A0A3Q2IAA5 – Cytochrome c oxidase subunit 6C, Equus caballus

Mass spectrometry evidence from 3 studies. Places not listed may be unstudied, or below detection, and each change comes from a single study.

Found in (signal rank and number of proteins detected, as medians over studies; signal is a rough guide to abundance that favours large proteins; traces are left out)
- left ventricle  no. 230 of 2700 (1 study)
- left atrium  no. 250 of 3100 (1 study)
- right atrium  no. 260 of 3000 (1 study)
- yolk sac fluid  no. 410 of 660 (1 study)
- deep digital flexor tendon  no. 1400 of 3900 (1 study)
- common digital extensor tendon  no. 1800 of 3800 (1 study)
- superficial digital flexor tendon  no. 2000 of 4600 (1 study)